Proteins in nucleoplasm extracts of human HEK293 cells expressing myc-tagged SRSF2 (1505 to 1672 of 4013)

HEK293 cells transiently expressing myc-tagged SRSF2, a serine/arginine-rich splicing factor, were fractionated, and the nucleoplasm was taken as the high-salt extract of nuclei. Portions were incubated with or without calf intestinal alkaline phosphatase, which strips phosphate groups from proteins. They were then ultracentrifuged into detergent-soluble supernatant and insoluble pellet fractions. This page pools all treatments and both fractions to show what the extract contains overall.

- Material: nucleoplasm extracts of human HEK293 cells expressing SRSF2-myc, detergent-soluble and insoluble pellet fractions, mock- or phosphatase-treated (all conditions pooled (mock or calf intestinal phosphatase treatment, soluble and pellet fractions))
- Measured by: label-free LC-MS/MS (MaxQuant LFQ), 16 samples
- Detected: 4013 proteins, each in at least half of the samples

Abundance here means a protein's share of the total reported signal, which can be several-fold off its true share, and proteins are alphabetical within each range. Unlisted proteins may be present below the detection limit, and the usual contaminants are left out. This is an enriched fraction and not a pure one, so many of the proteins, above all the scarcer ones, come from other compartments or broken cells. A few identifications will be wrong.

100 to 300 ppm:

| gene | protein | known location |
| --- | --- | --- |
| AARS2 | Alanine--tRNA ligase, mitochondrial | mitochondrion |
| ACOT13 | Acyl-coenzyme A thioesterase 13 | cytoplasm and cytosol |
| AIMP2 | Aminoacyl tRNA synthase complex-interacting multifunctional protein 2 | cytoplasm and cytosol |
| APRT | Adenine phosphoribosyltransferase | cytoplasm |
| CDC23 | Cell division cycle protein 23 homolog |  |
| CDK11B | Cyclin-dependent kinase 11B | cytoplasm and nucleus |
| CORO7 | Coronin-7 | Golgi and cytoplasmic vesicle |
| CTTNBP2 | Cortactin-binding protein 2 | cytoplasm and cell cortex |
| EIF2A | Eukaryotic translation initiation factor 2A |  |
| FMR1 | Fragile X messenger ribonucleoprotein 1 | cytoplasm and cytoplasmic ribonucleoprotein granule |
| KIF2C | Kinesin-like protein KIF2C | cytoplasm and cytoskeleton |
| LARP4 | La-related protein 4 | cytoplasm and stress granule |
| LRBA | Lipopolysaccharide-responsive and beige-like anchor protein | cell membrane and endoplasmic reticulum |
| MRPS15 | Small ribosomal subunit protein uS15m | mitochondrion |
| NDUFS6 | NADH dehydrogenase [ubiquinone] iron-sulfur protein 6, mitochondrial | mitochondrion |
| NDUFV2 | NADH dehydrogenase [ubiquinone] flavoprotein 2, mitochondrial | mitochondrion |
| NDUFV3 | NADH dehydrogenase [ubiquinone] flavoprotein 3, mitochondrial | mitochondrion |
| NKAP | NF-kappa-B-activating protein | nucleus |
| NOP10 | H/ACA ribonucleoprotein complex subunit 3 | nucleus and nucleolus |
| NTPCR | Cancer-related nucleoside-triphosphatase |  |
| PALS2 | Protein PALS2 | membrane |
| PCMT1 | Protein-L-isoaspartate(D-aspartate) O-methyltransferase | cytoplasm and cytosol |
| PPP5C | Serine/threonine-protein phosphatase 5 | nucleus and cytoplasm |
| PSMD14 | 26S proteasome non-ATPase regulatory subunit 14 |  |
| RRP9 | U3 small nucleolar RNA-interacting protein 2 | nucleus and nucleolus |
| SMN1 | Survival motor neuron protein | nucleus and gem |
| TFB1M | Dimethyladenosine transferase 1, mitochondrial | mitochondrion |
| TUBG1/TUBG2 | Tubulin gamma-1 chain | cytoplasm and cytoskeleton |
| UFL1 | E3 UFM1-protein ligase 1 | endoplasmic reticulum and cytoplasm |
| WDR36 | WD repeat-containing protein 36 | nucleus and nucleolus |

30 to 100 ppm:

| gene name | description | known location |
| --- | --- | --- |
| ABI1 | Abl interactor 1 | cytoplasm and nucleus |
| ACAA1 | 3-ketoacyl-CoA thiolase, peroxisomal | peroxisome |
| ACSL3 | Fatty acid CoA ligase Acsl3 | mitochondrion and peroxisome |
| AIMP1 | Aminoacyl tRNA synthase complex-interacting multifunctional protein 1 | nucleus and cytoplasm |
| AKAP12 | A-kinase anchor protein 12 | cytoplasm and cell cortex |
| AKR7A2 | Aflatoxin B1 aldehyde reductase member 2 | mitochondrion and Golgi |
| ALG5 | Dolichyl-phosphate beta-glucosyltransferase | endoplasmic reticulum |
| ARGLU1 | Arginine and glutamate-rich protein 1 | nucleus and chromosome |
| ARPC1B | Actin-related protein 2/3 complex subunit 1B | cytoplasm and cytoskeleton |
| ASNS | Asparagine synthetase [glutamine-hydrolyzing] |  |
| ATP6V1A | V-type proton ATPase catalytic subunit A | cytoplasm and cytosol |
| BAIAP2 | BAR/IMD domain-containing adapter protein 2 | cytoplasm and membrane |
| BCL7C | B-cell CLL/lymphoma 7 protein family member C |  |
| BOD1L1 | Biorientation of chromosomes in cell division protein 1-like 1 | chromosome |
| BOLA2 | BolA-like protein 2 | cytoplasm and nucleus |
| BRD3 | Bromodomain-containing protein 3 | nucleus and chromosome |
| CA2 | Carbonic anhydrase 2 | cytoplasm and cell membrane |
| CBX5 | Chromobox protein homolog 5 | nucleus and chromosome |
| CDK5RAP3 | CDK5 regulatory subunit-associated protein 3 | endoplasmic reticulum and cytoplasm |
| CFAP20 | Cilia- and flagella-associated protein 20 | nucleus and cytoplasm |
| CHAF1A | Chromatin assembly factor 1 subunit A | nucleus |
| CHMP2B | Charged multivesicular body protein 2b | cytoplasm and cytosol |
| CLIC4 | Chloride intracellular channel protein 4 | cytoplasm and cytoskeleton |
| CNN3 | Calponin-3 |  |
| COPS3 | COP9 signalosome complex subunit 3 | cytoplasm and nucleus |
| COPS8 | COP9 signalosome complex subunit 8 | cytoplasm and nucleus |
| COQ8A | Atypical kinase COQ8A, mitochondrial | mitochondrion |
| CRTAP | Cartilage-associated protein | secreted and extracellular space |
| CWC27 | Spliceosome-associated protein CWC27 homolog | nucleus |
| DBT | Lipoamide acyltransferase component of branched-chain alpha-keto acid dehydrogenase complex, mitochondrial | mitochondrion |
| DCTN3 | Dynactin subunit 3 | cytoplasm and cytoskeleton |
| DDX19A/DDX19B | ATP-dependent RNA helicase DDX19A | cytoplasm and nucleus |
| DDX50 | ATP-dependent RNA helicase DDX50 | nucleus and nucleolus |
| DHX29 | ATP-dependent RNA helicase DHX29 | cytoplasm |
| DLG1 | Disks large homolog 1 | cell membrane and basolateral cell membrane |
| DNAJC10 | DnaJ homolog subfamily C member 10 | endoplasmic reticulum |
| DNM2 | Dynamin-2 | cytoplasm and cytoskeleton |
| DRG1 | Developmentally-regulated GTP-binding protein 1 | nucleus and cytoplasm |
| DTD1 | D-aminoacyl-tRNA deacylase 1 | nucleus and cytoplasm |
| EP400 | E1A-binding protein p400 | nucleus |
| FNBP4 | Formin-binding protein 4 |  |
| FOXK2 | Forkhead box protein K2 | nucleus and cytoplasm |
| GBA1 | Lysosomal acid glucosylceramidase | lysosome |
| GIGYF2 | GRB10-interacting GYF protein 2 |  |
| GNB1 | Guanine nucleotide-binding protein G(I)/G(S)/G(T) subunit beta-1 |  |
| GOLGB1 | Golgin subfamily B member 1 | Golgi |
| GSTK1 | Glutathione S-transferase kappa 1 | peroxisome |
| GTPBP1 | GTP-binding protein 1 | cytoplasm |
| HSBP1 | Heat shock factor-binding protein 1 | nucleus |
| JPT1 | Jupiter microtubule associated homolog 1 | nucleus and cytoplasm |
| LARP4B | La-related protein 4B | cytoplasm and cytosol |
| LRPAP1 | Alpha-2-macroglobulin receptor-associated protein | rough endoplasmic reticulum lumen and endoplasmic reticulum |
| LUC7L | Putative RNA-binding protein Luc7-like 1 |  |
| LUZP1 | Leucine zipper protein 1 | cytoplasm and cytoskeleton |
| MBD3 | Methyl-CpG-binding domain protein 3 | nucleus and chromosome |
| MED4 | Mediator of RNA polymerase II transcription subunit 4 | nucleus |
| MMAB | Corrinoid adenosyltransferase MMAB | mitochondrion |
| MMUT | Methylmalonyl-CoA mutase, mitochondrial | mitochondrion and cytoplasm |
| MRPL19 | Large ribosomal subunit protein bL19m | mitochondrion |
| MRPL23 | Large ribosomal subunit protein uL23m | mitochondrion |
| MRPL24 | Large ribosomal subunit protein uL24m | mitochondrion |
| MRPL39 | Large ribosomal subunit protein mL39 | mitochondrion |
| MRPL45 | Large ribosomal subunit protein mL45 | mitochondrion |
| MRPS11 | Small ribosomal subunit protein uS11m | mitochondrion |
| MRPS16 | Small ribosomal subunit protein bS16m | mitochondrion |
| MRPS21 | Small ribosomal subunit protein bS21m | mitochondrion |
| MSI2 | RNA-binding protein Musashi homolog 2 | cytoplasm |
| MTPN | Myotrophin | cytoplasm and nucleus |
| MYL12A/MYL12B | Myosin regulatory light chain 12A |  |
| NARS2 | Asparaginyl-tRNA synthetase | mitochondrion |
| NCOA5 | Nuclear receptor coactivator 5 | nucleus |
| NDUFA8 | NADH dehydrogenase [ubiquinone] 1 alpha subcomplex subunit 8 | mitochondrion |
| NDUFS2 | NADH dehydrogenase [ubiquinone] iron-sulfur protein 2, mitochondrial | mitochondrion |
| NELFA | Negative elongation factor A | nucleus |
| NELFE | Negative elongation factor E | nucleus and chromosome |
| NENF | Neudesin | secreted and extracellular space |
| NHERF2 | Na(+)/H(+) exchange regulatory cofactor NHE-RF2 | endomembrane system and nucleus |
| NOL9 | Polynucleotide 5'-hydroxyl-kinase NOL9 | nucleus and nucleolus |
| NOP56 | Nucleolar protein 56 | nucleus and nucleolus |
| NOP58 | Nucleolar protein 58 | nucleus and nucleolus |
| NPEPPS | Puromycin-sensitive aminopeptidase | cytoplasm and cytosol |
| NR2F2 | COUP transcription factor 2 | nucleus |
| NRAS/HRAS/KRAS | GTPase NRas | cell membrane and Golgi |
| NSFL1C | NSFL1 cofactor p47 | nucleus and Golgi |
| OSBP | Oxysterol-binding protein 1 | cytoplasm and cytosol |
| OTUB1 | Ubiquitin thioesterase OTUB1 | cytoplasm |
| PAK4 | Serine/threonine-protein kinase PAK 4 | cytoplasm |
| PAXBP1 | PAX3- and PAX7-binding protein 1 | nucleus |
| PBX1 | Pre-B-cell leukemia transcription factor 1 | nucleus |
| PCYOX1 | Prenylcysteine oxidase 1 | lysosome |
| PDCD4 | Programmed cell death protein 4 | nucleus and cytoplasm |
| PDIA5 | Protein disulfide-isomerase A5 | endoplasmic reticulum |
| PDLIM7 | PDZ and LIM domain protein 7 | cytoplasm and cytoskeleton |
| PFDN1 | Prefoldin subunit 1 |  |
| PFDN2 | Prefoldin subunit 2 | nucleus and cytoplasm |
| POLG2 | DNA polymerase subunit gamma-2 | mitochondrion |
| POLR2L | DNA-directed RNA polymerases I, II, and III subunit RPABC5 | nucleus and nucleolus |
| PPP1R14B | Protein phosphatase 1 regulatory subunit 14B | cytoplasm |
| PPP6C | Serine/threonine-protein phosphatase 6 catalytic subunit | mitochondrion and cytoplasm |
| PRCP | Lysosomal Pro-X carboxypeptidase | lysosome |
| PSMB5 | Proteasome subunit beta type-5 | cytoplasm and nucleus |
| PSMB6 | Proteasome subunit beta type-6 | cytoplasm and nucleus |
| PSMC1 | 26S proteasome regulatory subunit 4 | cytoplasm and nucleus |
| PSMD10 | 26S proteasome non-ATPase regulatory subunit 10 | cytoplasm and nucleus |
| PSMD3 | 26S proteasome non-ATPase regulatory subunit 3 |  |
| PTBP3 | Polypyrimidine tract-binding protein 3 |  |
| RAB21 | Ras-related protein Rab-21 | endoplasmic reticulum and Golgi |
| RAP1B/RAP1BL | Ras-related protein Rap-1b | cell membrane and cytoplasm |
| RBM22 | Pre-mRNA-splicing factor RBM22 | nucleus and cytoplasm |
| RLIG1 | RNA ligase 1 |  |
| RNF40 | E3 ubiquitin-protein ligase BRE1B | nucleus |
| RPP30 | Ribonuclease P protein subunit p30 | nucleus and nucleolus |
| RRP1 | Ribosomal RNA processing protein 1 homolog A | nucleus and nucleolus |
| S100A10 | Protein S100-A10 |  |
| SAE1 | SUMO-activating enzyme subunit 1 | nucleus |
| SMAP | Small acidic protein |  |
| SMC4 | Structural maintenance of chromosomes protein 4 | nucleus and cytoplasm |
| SNAPIN | SNARE-associated protein Snapin | membrane and cytoplasm |
| SP3 | Transcription factor Sp3 | nucleus and pml body |
| SRCAP | Helicase SRCAP | nucleus |
| STT3B | Dolichyl-diphosphooligosaccharide--protein glycosyltransferase subunit STT3B | endoplasmic reticulum |
| TAF10 | Transcription initiation factor TFIID subunit 10 | nucleus |
| TAF12 | Transcription initiation factor TFIID subunit 12 | nucleus |
| TAF9B | Transcription initiation factor TFIID subunit 9B | nucleus |
| TMA16 | Translation machinery-associated protein 16 | nucleus |
| TRMT1L | tRNA (guanine(27)-N(2))-dimethyltransferase | nucleus and nucleolus |
| TTC1 | Tetratricopeptide repeat protein 1 |  |
| TUBB2B/TUBB2A | Tubulin beta-2B chain | cytoplasm and cytoskeleton |
| TXNDC17 | Thioredoxin domain-containing protein 17 | cytoplasm |
| UBE2E3/UBE2E1 | Ubiquitin-conjugating enzyme E2 E3 | nucleus and cytoplasm |
| UBQLN4 | Ubiquilin-4 | nucleus and cytoplasm |
| UBXN1 | UBX domain-containing protein 1 | cytoplasm |
| UIMC1 | BRCA1-A complex subunit RAP80 | nucleus |
| UTP14A | U3 small nucleolar RNA-associated protein 14 homolog A | nucleus and nucleolus |
| VPS72 | Vacuolar protein sorting-associated protein 72 homolog | nucleus |
| WDR43 | WD repeat-containing protein 43 | nucleus and nucleolus |
| ZC3H4 | Zinc finger CCCH domain-containing protein 4 | chromosome |
| ZZZ3 | ZZ-type zinc finger-containing protein 3 | nucleus |